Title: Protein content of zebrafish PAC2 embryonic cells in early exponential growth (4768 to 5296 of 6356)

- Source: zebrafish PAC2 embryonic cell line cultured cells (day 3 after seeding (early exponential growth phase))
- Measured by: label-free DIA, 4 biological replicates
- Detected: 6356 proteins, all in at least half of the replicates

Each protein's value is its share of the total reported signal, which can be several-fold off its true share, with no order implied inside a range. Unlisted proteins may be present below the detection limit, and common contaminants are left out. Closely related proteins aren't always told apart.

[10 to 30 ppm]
- A0A8M1RR82
- A0A8M2BAJ9
- A0A8M2BLY6
- A0A8M3AKF4
- A0A8M3AQ00
- A0A8M3AUN4
- A0A8M3AVC6
- A0A8M3B1J4
- A0A8M3B5K4
- A0A8M6YU25
- A0A8M6YZC0
- A0A8M6Z2E9
- A0A8M9P048
- A0A8M9P5J1
- A0A8M9PGZ4
- A0A8M9PI17
- A0A8M9PIB9
- A0A8M9PQG3
- A0A8M9PTT3
- A0A8M9PW23
- A0A8M9PZB2
- A0A8M9Q3V3
- A0A8M9Q4Q9
- abcb8 Mitochondrial potassium channel ATP-binding subunit
- abhd10a Palmitoyl-protein thioesterase ABHD10, mitochondrial
- abhd17b Abhydrolase domain-containing 17B, depalmitoylase
- abraxas2 BRISC complex subunit abraxas 2
- acp2 Lysosomal acid phosphatase
- actr6 Actin-related protein 6
- adam17a A disintegrin and metalloproteinase domain 17a
- adamts8a A disintegrin and metalloproteinase with thrombospondin motifs 8
- adoa 2-aminoethanethiol (Cysteamine) dioxygenase a
- afg1la AFG1-like ATPase a
- agfg1b Arf-GAP domain and FG repeat-containing protein 1b isoform X1
- agtpbp1 Cytosolic carboxypeptidase 1
- aldh3b1 Aldehyde dehydrogenase
- alg6 Alpha-1,3-glucosyltransferase
- anapc2 Anaphase-promoting complex subunit 2
- anapc4 Anaphase-promoting complex subunit 4
- ano5b Anoctamin
- ap5b1 AP-5 complex subunit beta-1
- apold1b Apolipoprotein L6 isoform X1
- arhgap21b Rho GTPase-activating protein 21 isoform X2
- arhgap5 Rho GTPase-activating protein 5
- arhgef7a Rho guanine nucleotide exchange factor (GEF) 7a
- arid1ab AT-rich interactive domain-containing protein 1A
- arl3a ADP-ribosylation factor-like protein 3
- arpin Arpin
- arsa Arylsulfatase A
- ascc1 Activating signal cointegrator 1 complex subunit 1
- atp7a P-type Cu(+) transporter
- atrn Attractin
- atxn10 Ataxin-10
- b4galt7 Beta-1,4-galactosyltransferase
- bag1 BAG family molecular chaperone regulator 1
- bcl2l13 BCL2-like 13
- bloc1s4 Biogenesis of lysosome-related organelles complex 1 subunit 4
- boc Brother of CDO
- bod1l1 Biorientation of chromosomes in cell division protein 1-like 1 isoform X2
- btr18 Bloodthirsty-related gene family, member 18
- cabin1 Calcineurin-binding protein cabin-1 isoform X7
- cactin Splicing factor Cactin
- calhm2.1 Calcium homeostasis modulator 2
- camsap1b Calmodulin-regulated spectrin-associated protein 1-B
- cbl E3 ubiquitin-protein ligase CBL
- cbsa Cystathionine beta-synthase
- ccdc43 Coiled-coil domain-containing protein 43
- ccdc51 Coiled-coil domain-containing 51
- cdc34a E2 ubiquitin-conjugating enzyme
- cdc45 CDC45 cell division cycle 45 homolog (S. cerevisiae)
- cdk16 cyclin-dependent kinase
- cers2a Ceramide synthase 2a
- cfdp1 Craniofacial development protein 1
- CH73-131E21.2 LUC7 domain-containing protein
- chchd3a Coiled-coil-helix-coiled-coil-helix domain containing 3a isoform X2
- ckap2l Novel protein
- clp1 Polyribonucleotide 5'-hydroxyl-kinase Clp1
- clptm1l Lipid scramblase CLPTM1L
- clybl Citramalyl-CoA lyase, mitochondrial
- cnot3a CCR4-NOT transcription complex subunit 3
- cnpy3 Protein canopy homolog 3
- cog6 Conserved oligomeric Golgi complex subunit 6
- cog7 Conserved oligomeric Golgi complex subunit 7
- col11a1b Collagen type XI alpha-1b
- col5a2a Collagen, type V, alpha 2a precursor
- col6a2 Collagen alpha-2(VI) chain
- commd4 COMM domain-containing 4
- commd8 COMM domain-containing protein 8
- commd9 COMM domain-containing 9
- cox7a2a Cytochrome c oxidase subunit 7A2, mitochondrial
- creg2 Cellular repressor of E1A-stimulated genes 2
- cryabb Alpha-crystallin B chain
- csnk2a2b non-specific serine/threonine protein kinase
- ctsh Pro-cathepsin H
- cux1a Homeobox protein cut-like
- cybrd1 Plasma membrane ascorbate-dependent reductase CYBRD1
- cyp2aa1 Cytochrome P450 2AA1
- cyp2ae1 Cytochrome P450, family 2, subfamily AE, polypeptide 1
- cyp2v1 Cytochrome P450, family 2, subfamily V, polypeptide 1
- cyp46a1.2 Cholesterol 24-hydroxylase
- dab1a DAB adaptor protein 1a
- dapk3 non-specific serine/threonine protein kinase
- dct L-dopachrome tautomerase
- ddhd1b DDHD domain-containing 1b
- ddx51 ATP-dependent RNA helicase DDX51
- dennd1a DENN domain-containing protein 1A isoform X2
- dhrs11b.1 Dehydrogenase/reductase SDR family member 11
- dhrs12 Dehydrogenase/reductase SDR family member 12
- dhrs13b.1 Dehydrogenase/reductase (SDR family) member 13b.1
- dhx40 Probable ATP-dependent RNA helicase DHX40
- dicer1 Endoribonuclease Dicer
- dkk2 Dickkopf-related protein 2 precursor
- dlg1a Disks large homolog 1
- dlg1b Disks large homolog 1
- dnajb1b Zgc:55492
- dnajb5 DnaJ heat shock protein family (Hsp40) member B5
- dnajc17 DnaJ homolog subfamily C member 17
- dnajc19 Mitochondrial import inner membrane translocase subunit TIM14
- dph2 2-(3-amino-3-carboxypropyl)histidine synthase subunit 2
- dph7 Diphthine methyltransferase
- drosha Ribonuclease 3
- dvl2 Dishevelled, dsh homolog 2 (Drosophila)
- ears2 Nondiscriminating glutamyl-tRNA synthetase EARS2, mitochondrial
- ece2b endothelin-converting enzyme 1
- ecm1b Extracellular matrix protein 1b
- eea1 Early endosome antigen 1
- eef2k Eukaryotic elongation factor 2 kinase
- efl1 Elongation factor-like 1
- efnb3b Ephrin-B3
- eif3hb Eukaryotic translation initiation factor 3 subunit H-B
- eif4enif1 Eukaryotic translation initiation factor 4E nuclear import factor 1
- eipr1 EARP-interacting protein homolog
- elp2 Elongator complex protein 2
- emsy BRCA2-interacting transcriptional repressor EMSY
- ENSBTAP00000001674
- ENSBTAP00000054393
- entpd6 nucleoside diphosphate phosphatase
- epha4a receptor protein-tyrosine kinase
- epn3a Epsin 3a
- exd3 Exonuclease 3'-5' domain-containing 3
- exoc7 Exocyst complex component 7
- exosc7 Exosome component 7
- eya4 Eyes absent homolog
- fam234b Family with sequence similarity 234 member B
- fam91a1 Protein FAM91A1
- fanci Fanconi anemia group I protein isoform X1
- fastkd2 FAST kinase domain-containing protein 2, mitochondrial
- fb49g10 Uncharacterized protein LOC436695
- fhip2b FHF complex subunit HOOK-interacting protein 2B
- fj81b03 Uncharacterized protein LOC445149
- fkbp7 peptidylprolyl isomerase
- flrt3 Leucine-rich repeat transmembrane protein FLRT3
- flvcr1 Choline/ethanolamine transporter FLVCR1
- fmnl2a Formin-like protein 2 isoform X5
- fsaf1 Uncharacterized protein C1orf131 homolog
- fuca1.2 Alpha-L-fucosidase
- fzd2 Frizzled homolog 2
- galc Galactocerebrosidase
- galnt2 Polypeptide N-acetylgalactosaminyltransferase
- gatad1 GATA zinc finger domain-containing protein 1
- gba1 Glucosylceramidase
- ghdc GH3 domain-containing
- glb1l Beta-galactosidase-1-like protein precursor
- glyctk Glycerate kinase
- gm2a GM2 ganglioside activator
- gnpat Dihydroxyacetone phosphate acyltransferase
- gpalpp1 GPALPP motifs-containing protein 1
- gripap1 GRIP1-associated protein 1 isoform X1
- gtf2a1 General transcription factor IIA, 1
- gtf2h2 General transcription factor IIH subunit
- hacd2 Very-long-chain (3R)-3-hydroxyacyl-CoA dehydratase
- hccsb Holocytochrome c-type synthase
- hdgfl2 Hepatoma-derived growth factor-related protein 2
- hdlbpb Vigilin
- helb DNA helicase B
- helz Probable helicase with zinc finger domain
- herc4 HECT and RLD domain-containing E3 ubiquitin protein ligase 4
- hexd beta-N-acetylhexosaminidase
- hif1an Hypoxia-inducible factor 1-alpha inhibitor
- hikeshi Protein Hikeshi
- hmox1a Heme oxygenase
- hpdl 4-hydroxyphenylpyruvate dioxygenase
- hpf1 Histone PARylation factor 1
- hsd17b8 (3R)-3-hydroxyacyl-CoA dehydrogenase
- hyal2b Hyaluronidase
- ifi44f3 Interferon-induced protein 44-like isoform X1
- ifit12 Interferon-induced protein with tetratricopeptide repeats 12
- ifit16 Interferon-induced protein with tetratricopeptide repeats 16
- ifitm1 IFITM1
- ifngr1l Cytokine receptor family member b13
- igfbp3 Insulin-like growth factor-binding protein 3
- ikbkb IkappaB kinase
- il6st Interleukin 6 cytokine family signal transduce
- im:7138190 Uncharacterized protein LOC550588
- im:7147486 Im:7147486
- im:7151449 Membrane cofactor protein isoform X9
- imp3 U3 small nucleolar ribonucleoprotein protein IMP3
- ints10 Integrator complex subunit 10
- ints4 Integrator complex subunit 4
- ints5 Integrator complex subunit 5
- kalrnb Kalirin RhoGEF kinase b
- kctd6 BTB/POZ domain-containing protein KCTD6
- kctd9a BTB/POZ domain-containing protein KCTD9
- khdc4 KH homology domain-containing protein 4
- kiaa0040 Uncharacterized protein KIAA0040
- kirrel1a Kin of IRRE-like protein 1
- kirrel3a Kin of IRRE-like protein 3
- klf12a Krueppel-like factor 12a
- knop1 Lysine-rich nucleolar protein 1
- kras small monomeric GTPase
- l3mbtl1b Lethal(3)malignant brain tumor-like protein 3 isoform X2
- lancl2 LanC-like protein 2
- larp4b La ribonucleoprotein 4B
- lhpp Phospholysine phosphohistidine inorganic pyrophosphate phosphatase
- lipt2 Octanoyl-[acyl-carrier-protein]:protein N-octanoyltransferase LIPT2, mitochondrial
- LOC100149015 Zgc:162509
- LOC103908669 Uncharacterized protein isoform X1
- LOC103911589 Uncharacterized LOC103911589
- loxl2b Lysyl oxidase homolog 2B
- lpar1 Lysophosphatidic acid receptor 1
- lratb.1 Si:ch73-132f6.5
- lrrc8c Leucine-rich repeat-containing 8 VRAC subunit C
- lrrfip1a Leucine-rich repeat (in FLII)-interacting protein 1a
- lyplal1 palmitoyl-protein hydrolase
- man2a2 Alpha-mannosidase
- map2 Microtubule-associated protein
- mapre2 Microtubule-associated protein RP/EB family member 2
- mast3a non-specific serine/threonine protein kinase
- mboat2b Lysophospholipid acyltransferase 2b
- mcee Methylmalonyl-CoA epimerase, mitochondrial
- med15 Mediator of RNA polymerase II transcription subunit 15
- mfap1 Microfibrillar-associated protein 1
- mia3 Transport and Golgi organization protein 1 homolog
- micall1a MICAL-like protein 1 isoform X2
- minpp1a Multiple inositol polyphosphate phosphatase 1
- mios GATOR2 complex protein MIOS
- mipepa Mitochondrial intermediate peptidase
- mkln1 Mkln1 protein
- mlh1 DNA mismatch repair protein MLH1
- mob2a Zgc:92512
- mocs3 Adenylyltransferase and sulfurtransferase MOCS3
- mov10a RNA helicase
- mrpl43 Large ribosomal subunit protein mL43
- mrpl46 Large ribosomal subunit protein mL46
- mrpl54 Large ribosomal subunit protein mL54
- mrps23 Small ribosomal subunit protein mS23
- msmo1 Methylsterol monooxygenase 1
- mta2 Metastasis-associated 1 family, member 2
- mtdhb Protein LYRIC isoform X5
- mtg2 Mitochondrial ribosome-associated GTPase 2
- myo10l3 Unconventional myosin-X isoform X1
- naa30 N-alpha-acetyltransferase 30
- nacc1a Nucleus accumbens associated 1, BEN and BTB (POZ) domain containing a
- nat14 Probable N-acetyltransferase 14
- naxd ATP-dependent (S)-NAD(P)H-hydrate dehydratase
- ndufa2 NADH dehydrogenase [ubiquinone] 1 alpha subcomplex subunit 2
- ndufab1b Acyl carrier protein
- ndufaf7 Protein arginine methyltransferase NDUFAF7, mitochondrial
- ndufs6 NADH dehydrogenase [ubiquinone] iron-sulfur protein 6, mitochondrial
- nelfa Negative elongation factor A
- nf1a Neurofibromin
- nfic Nuclear factor 1
- nfkbiab NF-kappa-B inhibitor alpha
- nfkbib NF-kappa-B inhibitor beta
- nfrkb Nuclear factor related to kappa-B-binding protein
- nhsl3 NHS-like protein 3
- nlrc3l1 NLR family CARD domain-containing protein 3
- nlrx1 NLR family member X1 isoform X2
- nme9 Thioredoxin domain-containing protein 6 isoform X1
- npr2 Guanylate cyclase
- nqo1 NAD(P)H dehydrogenase [quinone] 1
- nt5c2a Cytosolic purine 5'-nucleotidase
- nubpl Iron-sulfur cluster transfer protein NUBPL
- nudcd1 NudC domain-containing protein 1
- nudt1 Oxidized purine nucleoside triphosphate hydrolase
- nudt12 NAD-capped RNA hydrolase NUDT12
- nup42 Nucleoporin NUP42
- osbpl10b Oxysterol-binding protein
- otc ornithine carbamoyltransferase
- otub1b Ubiquitin thioesterase
- otud7b ubiquitinyl hydrolase 1
- ovca2 Esterase OVCA2
- p3h2 procollagen-proline 3-dioxygenase
- P5436 UPF0696 protein C11orf68 homolog
- pam16 Mitochondrial import inner membrane translocase subunit tim16
- pamr1a Inactive serine protease PAMR1 isoform X2
- paox Peroxisomal N(1)-acetyl-spermine/spermidine oxidase
- paxbp1 PAX3 and PAX7-binding protein 1
- pcbp4 Poly(RC)-binding protein 4 isoform X5
- pcid2 PCI domain-containing protein 2
- pcif1 mRNA (2'-O-methyladenosine-N(6)-)-methyltransferase
- pdlim2 PDZ and LIM domain protein 2
- pdzd8 PDZ domain-containing 8
- peak1 Inactive tyrosine-protein kinase PEAK1
- pex3 Peroxisomal biogenesis factor 3
- pfkfb2a 6-phosphofructo-2-kinase/fructose-2,6-bisphosphatase 2
- pi4k2b Phosphatidylinositol 4-kinase type 2-beta
- pigo GPI ethanolamine phosphate transferase 3, catalytic subunit
- pir Pirin
- pitpnm3 Membrane-associated phosphatidylinositol transfer protein 3
- pkd2 Polycystin-2
- plbd2 Phospholipase B-like
- plcb3 1-phosphatidylinositol 4,5-bisphosphate phosphodiesterase
- pld3 5'-3' exonuclease PLD3
- plpp2a Phospholipid phosphatase 2
- plxna1a Plexin-A1
- plxna2 Plexin-A2
- plxna4 Plexin-A4
- plxnb1a Plexin-B1
- polr3e DNA-directed RNA polymerase III subunit RPC5
- pom121 Nuclear envelope pore membrane protein POM 121
- ppan Peter pan homolog (Drosophila)
- ppfibp1a PPFIA-binding protein 1a
- ppm1la Protein phosphatase 1L
- ppp1r10 Serine/threonine-protein phosphatase 1 regulatory subunit 10
- ppp1r14bb Ppp1r14b protein
- ppp1r37 Protein phosphatase 1 regulatory subunit 37
- ppp1r8b Nuclear inhibitor of protein phosphatase 1
- ppp1r9ala Neurabin-1
- ppp4r1 Serine/threonine-protein phosphatase 4 regulatory subunit 1
- ppp6r2a Protein phosphatase 6, regulatory subunit 2a
- prcc Proline-rich mitotic checkpoint control factor
- prpf38a Pre-mRNA-splicing factor 38A
- prrx1a Paired mesoderm homeobox protein 1a
- psen1 Presenilin-1
- psmb9a Proteasome subunit beta
- psmg4 Proteasome (prosome, macropain) assembly chaperone 4
- ptenb Phosphatidylinositol 3,4,5-trisphosphate 3-phosphatase and dual-specificity protein phosphatase PTEN
- ptpn21 Tyrosine-protein phosphatase non-receptor type
- ptpn23b Protein tyrosine phosphatase, non-receptor type 23, b
- ptrh1 peptidyl-tRNA hydrolase
- pum2 Pum-like protein
- quob Quattro
- rabgef1l RAB guanine nucleotide exchange factor (GEF) 1
- rabggtb Geranylgeranyl transferase type-2 subunit beta
- rad50 DNA repair protein RAD50
- rad51 DNA repair protein RAD51 homolog
- rad9a Cell cycle checkpoint control protein
- ralbp1 RalA-binding protein 1
- rapgef1b CRK SH3-binding GNRP
- rapgef2a Rap guanine nucleotide exchange factor 2
- rbm5 RNA-binding protein 5
- rbms2a RNA-binding motif, single stranded-interacting protein 2a
- rbp5 Cellular retinol-binding protein type 1
- rcn2 Zgc:110594
- relt RELT tumor necrosis factor receptor
- rfk Riboflavin kinase
- rhbdf1 Inactive rhomboid protein 1
- rhpn2 Rhophilin-2
- ric1 Guanine nucleotide exchange factor subunit RIC1
- rictora Rapamycin-insensitive companion of mTOR isoform X2
- rigi RNA helicase
- rilp RILP-like protein 2
- rilpl1 RILP-like protein 1
- rint1 RAD50-interacting protein 1
- rnaset2 Ribonuclease T2
- rnf214 RING finger protein 214
- rnf5 E3 ubiquitin-protein ligase RNF185
- robo1 Roundabout homolog 1 isoform 3 precursor
- rpp25l Ribonuclease P protein subunit p25-like protein
- rpp30 Ribonuclease P protein subunit p30
- rps6ka2 Ribosomal protein S6 kinase
- rps6ka4 Ribosomal protein S6 kinase
- rrn3 RNA polymerase I-specific transcription initiation factor RRN3
- rtf1 RNA polymerase-associated protein RTF1 homolog
- rufy3 Protein RUFY3 isoform X2
- saal1 Protein saal1
- sacs2 Sacsin
- sap30bp SAP30-binding protein
- sars2 Serine--tRNA ligase, mitochondrial
- sbf1 Myotubularin-related protein 5 isoform X1
- sbf2 Myotubularin-related protein 13 isoform X2
- scd stearoyl-CoA 9-desaturase
- scyl2 Novel protein
- scyl3 Protein-associating with the carboxyl-terminal domain of ezrin
- sdc4 Syndecan 4
- sel1l Protein sel-1 homolog 1
- selenot2 Selenoprotein T2
- sema4c Semaphorin-4C precursor
- senp1 Sentrin-specific protease 1
- senp3a SUMO-specific peptidase 3a
- sepsecs O-phosphoseryl-tRNA(Sec) selenium transferase
- serpina10a Serpin peptidase inhibitor, clade A (Alpha-1 antiproteinase, antitrypsin), member 10a precursor
- sfswap Splicing factor, suppressor of white-apricot homolog
- si:ch211-107m4.1 Heterogeneous nuclear ribonucleoprotein U-like protein 2
- si:ch211-113e8.11 Uncharacterized protein si:ch211-113e8.11
- si:ch211-11n16.2 Si:ch211-11n16.2
- si:ch211-160d20.3 Si:ch211-160d20.3
- si:ch211-191d15.2 Iron-sulfur cluster assembly enzyme ISCU
- si:ch211-197l9.2 Microtubule cross-linking factor 2 isoform X1
- si:ch211-198a12.6 Si:ch211-198a12.6
- si:ch211-236p5.2 NACHT, LRR and PYD domains-containing protein 3
- si:ch211-245h14.1 Uncharacterized protein isoform X1
- si:ch211-266o15.1 Zinc finger MYM-type protein 4 isoform X3
- si:ch211-276i12.9 Si:ch211-276i12.9
- si:ch73-22o12.1 Nectin cell adhesion molecule 3
- si:dkey-23a13.2 Roundabout homolog 4
- si:dkey-24l11.2 Nucleoporin NUP42
- si:dkey-260j18.2 Si:dkey-260j18.2 protein
- si:dkey-5i3.5 Si:dkey-5i3.5
- sipa1l1 Signal-induced proliferation-associated 1-like protein 1 isoform X4
- ska2 Protein FAM33A
- slc22a31 Solute carrier family 22 member 31
- slc24a3 Sodium/potassium/calcium exchanger 3
- slc25a37 Mitoferrin-1
- slc25a51b Solute carrier family 25 member 51b
- slc30a6 Zinc transporter 6
- slc30a9 Proton-coupled zinc antiporter SLC30A9, mitochondrial
- slc35f6 Solute carrier family 35 member F6
- slc41a1 Solute carrier family 41 member 1
- slc67a1 Organic cation transporter-like protein 2
- slc7a1b High affinity cationic amino acid transporter 1b
- slc7a3b Cationic amino acid transporter 3
- slit1a Slit homolog 1 protein
- slmapb Sarcolemma associated protein
- slu7 Pre-mRNA-splicing factor SLU7
- smap1 Stromal membrane-associated protein 1 isoform X1
- smdt1b Essential MCU regulator, mitochondrial
- smg7 Nonsense-mediated mRNA decay factor
- snx14 Sorting nexin-14
- snx15 Sorting nexin-15
- snx17 Sorting nexin-17
- snx27b Sorting nexin-27
- sox9a Transcription factor sox9a
- spag1a Sperm-associated antigen 1A
- spag9a C-Jun-amino-terminal kinase-interacting protein 4
- spata20 Spermatogenesis-associated 20
- spdl1 Protein Spindly
- specc1lb Cytospin-A
- srgap2 SLIT-ROBO Rho GTPase-activating protein 2
- stambpa STAM-binding protein-like A
- steep1 STING ER exit protein
- stk11 Serine/threonine-protein kinase STK11
- stx10 Syntaxin-10
- stx12l Syntaxin-12
- sugp1 SURP and G-patch domain-containing protein 1 isoform X1
- sulf1 Extracellular sulfatase Sulf-1 isoform X1
- sun2 SUN domain-containing protein 2
- supv3l1 ATP-dependent RNA helicase SUPV3L1, mitochondrial
- suv39h1b Histone-lysine N-methyltransferase
- synrg Synergin gamma isoform X7
- taf5 Transcription initiation factor TFIID subunit 5
- taf7 TAF7 RNA polymerase II, TATA box-binding protein (TBP)-associated factor
- tanc1a Protein TANC1 isoform X2
- taok1b non-specific serine/threonine protein kinase
- taok2b non-specific serine/threonine protein kinase
- tbl1xr1a F-box-like/WD repeat-containing protein TBL1XR1a isoform X1
- tcea2 Transcription elongation factor
- tdp1 Tyrosyl-DNA phosphodiesterase 1
- tfb1m rRNA adenine N(6)-methyltransferase
- tfdp1a Transcription factor
- tfe3b Transcription factor E3b isoform X4
- tgfb1a Transforming growth factor beta
- tgoln2 Si:ch1073-392o20.2
- thada Thyroid adenoma-associated protein
- thnsl2 Threonine synthase-like 2
- tigara Probable fructose-2,6-bisphosphatase TIGAR A
- tlk1b Serine/threonine-protein kinase tousled-like 1-B
- tmem119b Transmembrane protein 119b precursor
- tmem160 Transmembrane protein 160
- tmem167a Protein kish-A
- tmem168b Transmembrane protein 168b
- tmem186 Transmembrane protein 186
- tmem62 Transmembrane protein 62
- tmem97 Transmembrane protein 97
- tmf1 TATA element modulatory factor isoform X1
- tmlhe Trimethyllysine dioxygenase, mitochondrial
- tmod4 Sk-tropomodulin
- tmx1 Thioredoxin-related transmembrane protein 1
- tnrc18 Trinucleotide repeat-containing gene 18 protein isoform X5
- tnrc6bb.1 Si:dkey-46g23.1
- topbp1 DNA topoisomerase 2-binding protein 1
- tox4a TOX high mobility group box family member 4-A
- tp53bp2a Apoptosis-stimulating of p53 protein 2a isoform X1
- tp53i11b Tumor protein p53-inducible protein 11
- tpd52 Tumor protein D52
- tpk1 Thiamine pyrophosphokinase
- tpte Transmembrane phosphatase with tensin homology
- traf2b TNF receptor-associated factor
- trim35-20 Tripartite motif containing 35-20 isoform 1
- trmt13 tRNA:m(4)X modification enzyme TRM13
- trmt1l tRNA (guanine(27)-N(2))-dimethyltransferase
- tsc1a TSC complex subunit 1a isoform X3
- tsc22d1 TSC22 domain family protein 1
- ubac2 Zgc:158645
- ube2q2 E2 ubiquitin-conjugating enzyme
- ube3c Ubiquitin-protein ligase E3C
- uck2b Uridine-cytidine kinase 2-B
- upf3b Regulator of nonsense transcripts 3B
- urb1 Nucleolar pre-ribosomal-associated protein 1
- usp16 Ubiquitin carboxyl-terminal hydrolase 16
- usp34 Ubiquitin carboxyl-terminal hydrolase 34
- usp54a Inactive ubiquitin carboxyl-terminal hydrolase 54a isoform 2
- vat1 Synaptic vesicle membrane protein VAT-1 homolog
- vps13a Intermembrane lipid transfer protein VPS13A
- vps18 Vacuolar protein sorting-associated protein 18 homolog
- vps39 Vam6/Vps39-like protein isoform X2
- vps50 Syndetin isoform X2
- vps52 Vacuolar protein sorting-associated protein 52 homolog
- washc5 WASH complex subunit 5
- wdfy1 WD repeat and FYVE domain-containing 1
- wdr13 WD repeat-containing protein 13
- wdr54 WD repeat domain 54
- wdr73 Integrator complex assembly factor WDR73
- wdr81 WD repeat-containing protein 81
- wdsub1 WD repeat, SAM and U-box domain-containing protein 1
- wu:fb94c06 Uncharacterized protein LOC550591
- xpo4 Exportin-4
- yeats2 YEATS domain-containing protein 2
- yeats4 YEATS domain-containing protein 4
- ypel5 Protein yippee-like
- ywhag2 14-3-3 protein gamma-1
- zc3h14 Zinc finger CCCH domain-containing protein 14
- zcchc4 rRNA N(6)-adenosine-methyltransferase ZCCHC4
- zdhhc20b Palmitoyltransferase
- zer1 Protein zer-1 homolog
- zfhx3b Zinc finger homeobox protein 3
- zftraf1 Zinc finger TRAF-type-containing protein 1
- zgc:110319 NFU1 iron-sulfur cluster scaffold homolog, mitochondrial
- zgc:112255 Uncharacterized protein C1orf50 homolog
- zgc:163098 Uncharacterized protein LOC100037380
- zgc:92907 UDP-N-acetylglucosamine transferase subunit ALG13
- zhx3a Si:ch211-232b12.5
- zmp:0000001167 Protein phosphatase 1 regulatory subunit
- zmym2 Zinc finger MYM-type protein 2 isoform X1
- znf277 Zgc:66407
- znf654 Zinc finger protein 654
- znfx1 NFX1-type zinc finger-containing protein 1
- zp2.6 Zona pellucida sperm-binding protein 4